**rpsR – 30S ribosomal protein S18 in Acinetobacter baumannii**

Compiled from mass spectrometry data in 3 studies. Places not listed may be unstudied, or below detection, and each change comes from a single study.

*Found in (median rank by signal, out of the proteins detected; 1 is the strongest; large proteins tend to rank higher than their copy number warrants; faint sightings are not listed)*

- cultured cells; #220 of 1800 (3 studies, 190 to 710)

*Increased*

- xanthocillin X vs DMSO [Acinetobacter baumannii ATCC 19606 cells]: 1.9× (n=4)
- lyophilized vs flash-frozen cell pellets before bead-beating [cultured Acinetobacter baumannii multi-drug resistant environmental strain AB472 cells grown in LB broth]: 4.6× (n=5)